# Anti-HA pull-downs of CD47 without its transmembrane region compared with full-length CD47 in human glioblastoma cells

Human glioblastoma cells were transfected for 48 hours with HA-tagged CD47, either full length or with its transmembrane region deleted, and each was isolated with anti-HA beads. CD47 is a multi-pass membrane protein that inhibits phagocytosis by myeloid cells. The study proposes that inside the tumour cell it binds and sequesters the E3 ubiquitin ligase ITCH, thereby protecting the receptor ROBO2 from ubiquitination and degradation.

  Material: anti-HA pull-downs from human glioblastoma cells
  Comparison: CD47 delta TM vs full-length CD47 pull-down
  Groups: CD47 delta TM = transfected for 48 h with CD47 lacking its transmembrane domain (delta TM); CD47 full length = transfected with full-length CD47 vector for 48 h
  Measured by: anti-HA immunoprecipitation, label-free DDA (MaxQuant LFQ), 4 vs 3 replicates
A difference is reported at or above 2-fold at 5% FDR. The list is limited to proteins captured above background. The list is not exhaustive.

Of 1295 proteins compared, 15 were higher and 165 lower in “CD47 delta TM” than in “CD47 full length”.

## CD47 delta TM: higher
  HSPB1; 4.1x, 4/4 agree, q=0.0001
  RHEB; 3.1x, 4/4 agree, q=7e-05
  GANAB; 2.8x, 4/4 agree, q=7e-05
  PHGDH; 2.8x, 4/4 agree, q=0.0003
  ACADVL; 2.7x, 4/4 agree, q=0.006
  OGDH; 2.6x, 4/4 agree, q=0.004
  HSP90B1; 2.5x, 4/4 agree, q=0.0004
  EIF4A1/EIF4A2; 2.4x, 4/4 agree, q=7e-05
  CYB5R3; 2.3x, 4/4 agree, q=0.006
  TUBA1B; 2.1x, 4/4 agree, q=0.0001
  PDHB; 2.1x, 4/4 agree, q=0.02
  TUFM; 2.1x, 4/4 agree, q=0.0003
  PSMD2; 2x, 4/4 agree, q=0.002

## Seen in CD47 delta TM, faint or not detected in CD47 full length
  VPS4A; 4/4 replicates
  ETFA; 4/4 replicates

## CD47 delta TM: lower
  SLC4A7; 51x, 3/3 agree, q=5e-06
  ITCH; 35x, 2/2 agree, q=0.0006
  LAMTOR1; 26x, 3/3 agree, q=9e-06
  ATP6V0A1; 22x, 4/4 agree, q=3e-05
  NSF; 21x, 4/4 agree, q=8e-05
  ATP6V0A2; 21x, 2/2 agree, q=3e-05
  GOLIM4; 20x, 2/2 agree, q=0.001
  ITGA3; 14x, 4/4 agree, q=1e-05
  SCFD1; 12x, 3/3 agree, q=0.0004
  ATP2B1; 11x, 2/2 agree, q=0.0002
  TCIRG1; 11x, 3/3 agree, q=9e-06
  STOM; 10x, 4/4 agree, q=3e-06
  FLOT1; 10x, 4/4 agree, q=4e-07
  NT5E; 10x, 4/4 agree, q=3e-06
  MYOF; 10x, 4/4 agree, q=7e-05
  STEAP3; 9.1x, 4/4 agree, q=6e-06
  SERINC1; 8.8x, 3/3 agree, q=3e-05
  ATP2C1; 8.8x, 4/4 agree, q=0.002
  ATP6V1B2; 8.6x, 4/4 agree, q=0.004
  CD44; 8.3x, 4/4 agree, q=3e-06
  SLC2A1; 8.2x, 3/3 agree, q=4e-05
  NPC1; 6.9x, 4/4 agree, q=1e-05
  SCAMP3; 6.5x, 2/2 agree, q=0.03
  SLC16A1; 6.4x, 4/4 agree, q=0.0002
  FLOT2; 6.4x, 4/4 agree, q=2e-06
  TM9SF4; 5.5x, 4/4 agree, q=3e-05
  NAPA; 5.4x, 4/4 agree, q=3e-05
  ATP6V1A; 5.1x, 4/4 agree, q=7e-05
  CAVIN3; 5.1x, 4/4 agree, q=0.0004
  CAV1; 5.1x, 4/4 agree, q=2e-05
  SLC35B2; 4.9x, 4/4 agree, q=5e-06
  LNPK; 4.9x, 4/4 agree, q=6e-05
  ITGB1; 4.9x, 4/4 agree, q=1e-05
  ATP1A1; 4.8x, 4/4 agree, q=3e-05
  LMF2; 4.4x, 4/4 agree, q=5e-05
  HLA-DRB1; 4.4x, 3/3 agree, q=4e-05
  SLC16A3; 4.3x, 4/4 agree, q=5e-05
  WLS; 4.3x, 4/4 agree, q=0.0002
  TFRC; 4.2x, 4/4 agree, q=3e-05
  TM9SF2; 4.2x, 4/4 agree, q=0.0001
  GOSR2; 4.1x, 4/4 agree, q=5e-05
  JAGN1; 4x, 4/4 agree, q=0.001
  ANO10; 3.9x, 4/4 agree, q=3e-05
  TMEM165; 3.8x, 4/4 agree, q=5e-05
  GOSR1; 3.8x, 3/3 agree, q=0.0001
  TMED4; 3.8x, 2/2 agree, q=0.0005
  ERMP1; 3.7x, 4/4 agree, q=0.0003
  GNAI2; 3.7x, 4/4 agree, q=5e-06
  STX5; 3.6x, 3/3 agree, q=0.0003
  CAVIN1; 3.6x, 4/4 agree, q=7e-05
  DST; 3.5x, 4/4 agree, q=0.0005
  TMED7; 3.4x, 4/4 agree, q=0.0003
  TMPO; 3.3x, 2/2 agree, q=0.01
  BCAP31; 3.3x, 4/4 agree, q=5e-05
  GALNT2; 3.2x, 4/4 agree, q=0.003
  OSBPL8; 3.2x, 4/4 agree, q=0.0002
  SPCS1; 3.2x, 4/4 agree, q=0.0004
  ENDOD1; 3.2x, 3/3 agree, q=0.0007
  GNAI3; 3x, 3/3 agree, q=0.002
  DEGS1; 3x, 4/4 agree, q=5e-05
  TMED10; 3x, 4/4 agree, q=4e-05
  TMEM205; 2.9x, 4/4 agree, q=0.0001
  TMED5; 2.9x, 4/4 agree, q=0.0002
  ACBD5; 2.8x, 2/2 agree, q=0.01
  TAP2; 2.8x, 4/4 agree, q=0.0003
  YIF1A; 2.8x, 3/3 agree, q=0.001
  MMGT1; 2.8x, 4/4 agree, q=0.002
  TMED9; 2.7x, 4/4 agree, q=7e-06
  YIF1B; 2.7x, 3/3 agree, q=0.0004
  SLC3A2; 2.7x, 4/4 agree, q=0.002
  TMED2; 2.7x, 4/4 agree, q=0.0006
  MFSD10; 2.6x, 4/4 agree, q=6e-05
  SOAT1; 2.6x, 4/4 agree, q=4e-05
  ERGIC3; 2.6x, 4/4 agree, q=0.001
  CERS2; 2.6x, 3/3 agree, q=0.003
  MACF1; 2.6x, 2/2 agree, q=0.008
  PIGK; 2.6x, 4/4 agree, q=0.0001
  PDCD6IP; 2.6x, 4/4 agree, q=0.0001
  CLCC1; 2.6x, 4/4 agree, q=0.0004
  TMUB1; 2.5x, 4/4 agree, q=8e-05
  FTH1; 2.5x, 2/2 agree, q=0.001
  EMC4; 2.4x, 4/4 agree, q=0.0007
  ATP5F1C; 2.4x, 4/4 agree, q=0.0007
  HLA-A; 2.4x, 4/4 agree, q=0.0002
  DAD1; 2.4x, 4/4 agree, q=0.003
  BNIP3; 2.3x, 4/4 agree, q=0.002
  SEC22B; 2.3x, 4/4 agree, q=5e-05
  SDCBP; 2.2x, 4/4 agree, q=0.0001
  B3GAT3; 2.2x, 2/2 agree, q=0.005
  CHP1; 2.2x, 4/4 agree, q=0.0008
  ATP5F1B; 2.2x, 4/4 agree, q=0.004
  VCP; 2.2x, 4/4 agree, q=4e-05
  PIGS; 2.2x, 4/4 agree, q=0.0003
  EXTL2; 2.2x, 2/2 agree, q=0.01
  ERLIN2; 2.1x, 4/4 agree, q=3e-05
  COPB1; 2.1x, 4/4 agree, q=0.008
  FMNL3; 2x, 4/4 agree, q=0.0004
  COPB2; 2x, 4/4 agree, q=0.006

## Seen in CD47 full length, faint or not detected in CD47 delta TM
  CD63; 3/3 replicates
  LAMTOR5; 3/3 replicates
  TMBIM1; 3/3 replicates
  ATP6V0D1; 3/3 replicates
  GLIPR1; 3/3 replicates
  LGALS3; 3/3 replicates
  SNAP23; 3/3 replicates
  PLPP3; 3/3 replicates
  AGTRAP; 3/3 replicates
  CD74; 3/3 replicates
  SYNJ2BP; 3/3 replicates
  VAMP3; 3/3 replicates
  PLAU; 3/3 replicates
  TMEM120A; 3/3 replicates
  GORASP2; 3/3 replicates
  STX8; 3/3 replicates
  SCAMP2; 3/3 replicates
  SEMA7A; 3/3 replicates
  ATP6V1G1; 3/3 replicates
  VMP1; 3/3 replicates
  SLC7A1; 3/3 replicates
  HLA-DRA; 3/3 replicates
  KCNMA1; 3/3 replicates
  CLCN3; 3/3 replicates
  SLC9A6; 3/3 replicates
  CLCN7; 3/3 replicates
  SLC30A1; 3/3 replicates
  SLC38A2; 3/3 replicates
  GPRC5A; 3/3 replicates
  SLC9A7; 3/3 replicates
  TMEM237; 3/3 replicates
  KIAA2013; 3/3 replicates
  STX10; 3/3 replicates
  CDH13; 3/3 replicates
  GOLGB1; 3/3 replicates
  TMEM63B; 3/3 replicates
  FAP; 3/3 replicates
  BNIP1; 3/3 replicates
  THEM6; 3/3 replicates
  ATP5PB; 3/3 replicates
  SLC1A3; 3/3 replicates
  TMEM256; 3/3 replicates
  GOLGA7; 3/3 replicates
  CLCN6; 3/3 replicates
  PIEZO1; 3/3 replicates
  ABCG2; 3/3 replicates
  PSEN2; 3/3 replicates
  TMEM30A; 3/3 replicates
  LGALS8; 3/3 replicates
  STARD3NL; 3/3 replicates
  SLC4A4; 3/3 replicates
  SLC20A1; 3/3 replicates
  CLDND1; 3/3 replicates
  STUB1; 3/3 replicates
  MMP14; 3/3 replicates
  SYT11; 3/3 replicates
  ABCB6; 3/3 replicates
  SYPL1; 3/3 replicates
  VANGL1; 3/3 replicates
  ATP11C; 3/3 replicates
  PLSCR1; 3/3 replicates
  DHCR24; 3/3 replicates
  STX7; 3/3 replicates
  ZDHHC5; 3/3 replicates
  TPCN1; 3/3 replicates
  SGPP1; 3/3 replicates
  VPS45; 3/3 replicates

Without the transmembrane region, CD47 no longer brings down the membrane and vesicle-trafficking partners seen with the full-length protein: V-type ATPase subunits, flotillins, transporters, CD44, CD63 and the Ragulator components. The ligase ITCH is among the most strongly lost. The few proteins that are higher instead include ER chaperones and mitochondrial enzymes.